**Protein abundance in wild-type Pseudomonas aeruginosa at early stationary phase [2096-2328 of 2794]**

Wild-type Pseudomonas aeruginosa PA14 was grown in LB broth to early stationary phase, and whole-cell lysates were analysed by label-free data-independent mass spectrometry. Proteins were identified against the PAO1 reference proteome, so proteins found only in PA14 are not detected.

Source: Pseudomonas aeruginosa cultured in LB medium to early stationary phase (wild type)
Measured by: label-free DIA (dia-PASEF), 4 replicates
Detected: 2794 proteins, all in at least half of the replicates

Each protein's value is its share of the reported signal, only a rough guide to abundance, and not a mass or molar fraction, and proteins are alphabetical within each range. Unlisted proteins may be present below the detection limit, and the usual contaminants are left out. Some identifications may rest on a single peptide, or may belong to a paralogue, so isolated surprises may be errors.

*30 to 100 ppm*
aat – Leucyl/phenylalanyl-tRNA--protein transferase [Q9I0M1]
ampDh2 – N-acetylmuramoyl-L-alanine amidase [Q9HT86]
argE – Acetylornithine deacetylase [Q9HTY4]
bifA – cyclic-guanylate-specific phosphodiesterase [Q9HW35]
bphP – Bacteriophytochrome [Q9HWR3]
bpt – Aspartate/glutamate leucyltransferase [Q9I0M0]
ccmH – Cytochrome c-type biogenesis protein CcmH [Q9I3N0]
ccoN1 – cytochrome-c oxidase [Q9I3G3]
cmaX – Divalent cation transporter CmaX [Q9ZIH2]
cobC – Threonine-phosphate decarboxylase [Q9I468]
cobO – Corrinoid adenosyltransferase [Q9I472]
cobQ – Cobyric acid synthase [Q9I467]
corA – Magnesium/cobalt transport protein [Q9HTT2]
cpo – Chloroperoxidase [Q9I0C5]
cspA – Major cold shock protein CspA [P95459]
cysE – serine O-acetyltransferase [Q9HXI6]
dbpA – RNA helicase DbpA [Q9I663]
dctB – C4-dicarboxylate transport sensor protein DctB [Q9HU20]
desA – Delta-9 fatty acid desaturase, DesA [Q9I6K4]
dsbD1 – Thiol:disulfide interchange protein DsbD 1 [Q9HUW5]
dsbG – Thiol:disulfide interchange protein DsbG [Q9I106]
eddA – Extracelullar DNA degradation protein, EddA [Q9HXA3]
fdnI – Nitrate-inducible formate dehydrogenase, gamma subunit [Q9HUZ9]
fliF – Flagellar M-ring protein [Q51463]
fliG – Flagellar motor switch protein FliG [Q51464]
gacA – Response regulator GacA [Q51373]
gbuR – GbuR [Q9I3S2]
gph1 – Phosphoglycolate phosphatase 1 [Q9S586]
gtrS – Sensor histidine kinase GtrS [Q9HZ47]
inh – Proteinase inhibitor [Q03026]
ivy – Inhibitor of vertebrate lysozyme [Q9HXB1]
lecA – PA-I galactophilic lectin [Q05097]
lpxB – Lipid-A-disaccharide synthase [Q9HXY8]
lpxO2 – Lipopolysaccharide biosynthetic protein LpxO2 [Q9I522]
mrcB – Penicillin-binding protein 1B [G3XD31]
mscL – Large-conductance mechanosensitive channel [Q9HVH7]
napC – Cytochrome c-type protein [Q9I4G5]
nbdA – Cyclic di-GMP phosphodiesterase NbdA [Q9HYT3]
nhaB – Na(+)/H(+) antiporter NhaB [Q9I2S5]
nnrD – Bifunctional NAD(P)H-hydrate repair enzyme [Q9HUL5]
ntrB – Sensory histidine kinase/phosphatase NtrB [Q9HU60]
PA0015 – TPR repeat-containing protein PA0015 [Q9I7B1]
PA0028 – Lipoprotein [Q9I7A2]
PA0118 – 2-hydroxychromene-2-carboxylate isomerase [Q9I714]
PA0164 – Probable gamma-glutamyltranspeptidase [Q9I6W8]
PA0248 – Probable transcriptional regulator [Q9I6P1]
PA0364 – Probable oxidoreductase [Q9I6D0]
PA0478 – Probable N-acetyltransferase [Q9I640]
PA0505 – Pyrroloquinoline quinone biosynthesis protein PqqE [Q9I613]
PA0531 – Probable glutamine amidotransferase [Q9I605]
PA0547 – Probable transcriptional regulator [Q9I5Y9]
PA0568 – DUF6985 domain-containing protein [Q9I5W8]
PA0599 – DUF3530 family protein [Q9I5T9]
PA0667 – LysM domain-containing protein [Q9I5Q4]
PA0735 – DUF4824 family protein [Q9I5J4]
PA0799 – Probable helicase [Q9I5D9]
PA0834 – Phospholipid/glycerol acyltransferase domain-containing protein [Q9I5A6]
PA0863 – Probable oxidoreductase [Q9I578]
PA0919 – Bacterial virulence domain-containing protein [Q9I538]
PA0942 – HTH-type transcriptional regulator MgrA [Q9I516]
PA1023 – Probable short-chain dehydrogenase [Q9I4V1]
PA1050 – CdaR family transcriptional regulator [Q9I4S4]
PA1068 – Probable heat shock protein (Hsp90 family) [Q9I4Q6]
PA1103 – Probable flagellar assembly protein [Q9I4N2]
PA1141 – Probable transcriptional regulator [Q9I4J4]
PA1142 – Probable transcriptional regulator [Q9I4J3]
PA1222 – Membrane-bound lytic murein transglycosylase A [Q9I4B6]
PA1226 – Probable transcriptional regulator [Q9I4B2]
PA1241 – Probable transcriptional regulator [Q9I497]
PA1280 – Histidine phosphatase family protein [Q9I464]
PA1296 – Probable 2-hydroxyacid dehydrogenase [Q9I448]
PA1336 – histidine kinase [Q9I408]
PA1358 – PhnB-like domain-containing protein [Q9I3Y6]
PA1400 – Probable pyruvate carboxylase [Q9I3U4]
PA1413 – Probable transcriptional regulator [Q9I3T1]
PA1433 – EAL domain-containing protein [Q9I3R4]
PA1465 – DUF2802 domain-containing protein [Q9I3P7]
PA1494 – Mucoidy inhibitor MuiA [Q9I3L8]
PA1549 – Probable cation-transporting P-type ATPase [Q9I3G8]
PA1578 – Transmembrane protein [Q9I3D9]
PA1594 – Thioesterase domain-containing protein [Q9I3C7]
PA1604 – Solute-binding protein family 3/N-terminal domain-containing protein [Q9I3B7]
PA1653 – Probable transcriptional regulator [Q9I372]
PA1657 – Type VI secretion system contractile sheath small subunit [Q9I368]
PA1660 – Type VI secretion system baseplate subunit TssF [Q9I365]
PA1768 – Putative ATP-dependent zinc protease domain-containing protein [Q9I2X1]
PA1811 – Probable solute-binding protein [Q9I2T3]
PA1814 – Methyltransferase type 11 domain-containing protein [Q9I2T0]
PA1836 – Probable transcriptional regulator [Q9I2Q9]
PA1840 – DUF1883 domain-containing protein [Q9I2Q5]
PA1860 – Class I SAM-dependent methyltransferase [Q9I2N5]
PA1888 – Alpha/beta hydrolase [Q9I2K9]
PA1932 – Probable hydroxylase molybdopterin-containing subunit [Q9I2H2]
PA1943 – N-acetyltransferase domain-containing protein [Q9I2G1]
PA2010 – Probable transcriptional regulator [Q9I2A1]
PA2020 – Probable transcriptional regulator [G3XCU9]
PA2066 – DUF218 domain-containing protein [Q9I249]
PA2084 – asparagine synthase (glutamine-hydrolyzing) [Q9I231]
PA2160 – Probable glycosyl hydrolase [Q9I1V5]
PA2199 – Probable dehydrogenase [Q9I1R8]
PA2267 – Probable transcriptional regulator [Q9I1K6]
PA2318 – (S)-ureidoglycine aminohydrolase cupin domain-containing protein [Q9I1F7]
PA2345 – FAD/NAD(P)-binding domain-containing protein [Q9I1D3]
PA2368 – IraD/Gp25-like domain-containing protein [Q9I1B1]
PA2464 – Secreted protein [Q9I118]
PA2469 – Probable transcriptional regulator [Q9I113]
PA2479 – Probable two-component response regulator [Q9I103]
PA2527 – Probable Resistance-Nodulation-Cell Division (RND) efflux transporter [Q9I0V6]
PA2543 – Translocation and assembly module subunit TamA [Q9I0U1]
PA2581 – Lipoprotein [Q9I0Q5]
PA2632 – Histone acetyltransferase HPA2 [Q9I0K6]
PA2662 – Short-chain dehydrogenase [Q9I0H6]
PA2679 – Methyltransferase type 11 domain-containing protein [Q9I0F9]
PA2713 – HTH hxlR-type domain-containing protein [Q9I0C9]
PA2727 – Protein kinase domain-containing protein [Q9I0B5]
PA2729 – Uncharacterized protein [Q9I0B3]
PA2794 – Pseudaminidase [G3XCV3]
PA2834 – Probable transcriptional regulator [Q9I009]
PA2906 – Probable oxidoreductase [Q9HZU1]
PA2940 – Probable acyl-CoA thiolase [Q9HZQ7]
PA2953 – Electron transfer flavoprotein-ubiquinone oxidoreductase [Q9HZP5]
PA2955 – DUF4823 domain-containing protein [Q9HZP3]
PA2956 – Radical SAM core domain-containing protein [Q9HZP2]
PA2958 – Aminotransferase class V domain-containing protein [Q9HZP0]
PA2982 – Biopolymer transporter ExbD [Q9HZM2]
PA3003 – Peptidoglycan-binding protein CsiV [Q9HZK2]
PA3027 – Probable transcriptional regulator [Q9HZH9]
PA3034 – Probable transcriptional regulator [Q9HZH4]
PA3071 – DUF58 domain-containing protein [Q9HZD7]
PA3076 – PET hydrolase-like domain-containing protein [Q9HZD2]
PA3119 – Methyltransferase type 11 domain-containing protein [G3XCZ7]
PA3124 – Probable transcriptional regulator [Q9HZA0]
PA3170 – Amidohydrolase-related domain-containing protein [Q9HZ64]
PA3198 – Segregation/condensation protein A [Q9HZ42]
PA3233 – Cyclic nucleotide-binding/CBS domain-containing protein [Q9HZ07]
PA3241 – PNPLA domain-containing protein [Q9HYZ9]
PA3277 – Probable short-chain dehydrogenase [Q9HYW4]
PA3287 – Putative ankyrin repeat protein PA3287 [Q9HYV6]
PA3304 – Membrane fusion protein biotin-lipoyl like domain-containing protein [Q9HYU0]
PA3352 – Flagellar protein FlgN [Q9HYP4]
PA3353 – Pilus assembly protein PilZ [Q9HYP3]
PA3419 – UPF0162 protein PA3419 [Q9HYI6]
PA3423 – Probable transcriptional regulator [Q9HYI2]
PA3488 – Tle cognate immunity protein 4 C-terminal domain-containing protein [Q9HYC1]
PA3526 – Probable outer membrane protein [Q9HY83]
PA3611 – Secreted protein [Q9HY15]
PA3612 – DUF3820 family protein [Q9HY14]
PA3659 – Probable aminotransferase [Q9HXY0]
PA3693 – Macro domain-containing protein PA3693 [Q9HXU7]
PA3717 – Peptidyl-prolyl cis-trans isomerase [Q9HXS4]
PA3720 – Uncharacterized protein [Q9HXS1]
PA3789 – PepSY domain-containing protein [G3XCX0]
PA3801 – Ancillary SecYEG translocon subunit [Q9HXJ6]
PA3949 – TIGR03862 family flavoprotein [Q9HX67]
PA3950 – Probable ATP-dependent RNA helicase [Q9HX66]
PA3985 – DUF218 domain-containing protein [Q9HX35]
PA4030 – Zinc-dependent peptidase [Q9HWZ7]
PA4036 – histidine kinase [Q9HWZ1]
PA4108 – Cyclic di-GMP phosphodiesterase PA4108 [Q9HWS0]
PA4174 – Probable transcriptional regulator [Q9HWK7]
PA4182 – FMN-binding negative transcriptional regulator [Q9HWJ9]
PA4188 – Dihydrodipicolinate synthase family protein [Q9HWJ3]
PA4286 – BPL/LPL catalytic domain-containing protein [Q9HWB4]
PA4312 – DUF2334 domain-containing protein [Q9HW89]
PA4330 – Probable enoyl-CoA hydratase/isomerase [Q9HW71]
PA4390 – Peptide chain release factor RF-3 [Q9HW14]
PA4399 – Corrinoid adenosyltransferase [Q9HW07]
PA4435 – Probable acyl-CoA dehydrogenase [Q9HVY0]
PA4491 – DUF2138 domain-containing protein [Q9HVT0]
PA4504 – Probable permease of ABC transporter [Q9HVR7]
PA4591 – RND efflux pump membrane fusion protein barrel-sandwich domain-containing protein [Q9HVJ5]
PA4619 – Probable c-type cytochrome [Q9HVH2]
PA4624 – POTRA domain-containing protein [Q9HVG7]
PA4643 – Secreted protein [Q9HVE9]
PA4659 – Probable transcriptional regulator [Q9HVD3]
PA4685 – Chromosome partitioning protein [Q9HVB0]
PA4734 – ER-bound oxygenase mpaB/mpaB'/Rubber oxygenase catalytic domain-containing protein [Q9HV65]
PA4780 – non-specific serine/threonine protein kinase [Q9HV28]
PA4887 – Probable major facilitator superfamily (MFS) transporter [Q9HUS6]
PA4907 – Probable short-chain dehydrogenase [Q9HUQ6]
PA4913 – Amino acid binding protein [Q9HUQ0]
PA4968 – Esterase [Q9HUJ7]
PA4984 – Probable transcriptional regulator [Q9HUI1]
PA4992 – NADP-dependent oxidoreductase domain-containing protein [Q9HUH3]
PA5145 – FAD dependent oxidoreductase domain-containing protein [Q9HU39]
PA5152 – Probable ATP-binding component of ABC transporter [Q9HU32]
PA5195 – Heat shock protein 15 [Q9HTZ4]
PA5245 – Glyoxalase [Q9HTU9]
PA5270 – Solute-binding protein family 3/N-terminal domain-containing protein [Q9HTT0]
PA5330 – DUF4124 domain-containing protein [Q9HTM5]
PA5428 – Probable transcriptional regulator [Q9HTD8]
PA5437 – Probable transcriptional regulator [Q9HTC9]
PA5455 – Glycosyltransferase [Q9HTB5]
PA5464 – DUF4105 domain-containing protein [Q9HTA6]
PA5522 – Probable glutamine synthetase [Q9HT51]
PA5527 – Knr4/Smi1-like domain-containing protein [Q9HT46]
pbpG – D-alanyl-D-alanine endopeptidase [P72161]
pchD – Pyochelin synthase PchD [Q9HWG3]
pchF – Pyochelin synthetase PchF [Q9HWG4]
pchG – Pyochelin biosynthetic protein PchG [Q9HWG5]
pctC – Methyl-accepting chemotaxis protein PctC [Q9HW93]
phnC1 – Phosphonates import ATP-binding protein PhnC 1 [Q9HYT0]
pilZ – Type 4 fimbrial biogenesis protein PilZ [G3XCZ3]
piuC – PKHD-type hydroxylase PiuC [Q9HVQ7]
popB – Translocator protein PopB [Q9I324]
poxB – Pyruvate dehydrogenase (Cytochrome) [Q9HTQ7]
proC – Pyrroline-5-carboxylate reductase [P22008]
pscB – Type III export apparatus protein [Q9I320]
pscC – Type 3 secretion system secretin [Q9I319]
pscL – Type 3 secretion system stator protein [Q9I312]
pstC – Membrane protein component of ABC phosphate transporter [G3XD02]
queA – S-adenosylmethionine:tRNA ribosyltransferase-isomerase [Q9HXH8]
ratA – Ribosome association toxin RatA [O68560]
rbsK – Ribokinase [Q9I2F4]
recC – RecBCD enzyme subunit RecC [Q9HWB5]
recJ – Single-stranded-DNA-specific exonuclease RecJ [Q9HXR7]
rimI – [Ribosomal protein bS18]-alanine N-acetyltransferase [Q9HVB7]
rsmJ – Ribosomal RNA small subunit methyltransferase J [Q9HXW0]
ruvA – Holliday junction branch migration complex subunit RuvA [Q51425]
sdaA – L-serine dehydratase [Q9I139]
speH – S-adenosylmethionine decarboxylase proenzyme [Q9HV35]
spuI – Probable glutamine synthetase [Q9I6J5]
trmL – tRNA (cytidine(34)-2'-O)-methyltransferase [Q9HU57]
ubiU – Ubiquinone biosynthesis protein UbiU [Q9HXA0]
ubiV – Ubiquinone biosynthesis protein UbiV [Q9HXA1]
vgrG1a – Type VI secretion system spike protein VgrG1a [Q9I741]
wspA – Probable chemotaxis transducer [Q9HXT3]
wspB – CheW-like domain-containing protein [Q9HXT4]
xcpS – Type II secretion system protein F [Q00513]
xcpV – Type II secretion system protein I [Q00516]
xthA – Exodeoxyribonuclease III [Q9I0T9]
ydiU – Protein nucleotidyltransferase YdiU [Q9HUE6]
zapE – Cell division protein ZapE [Q9HVX7]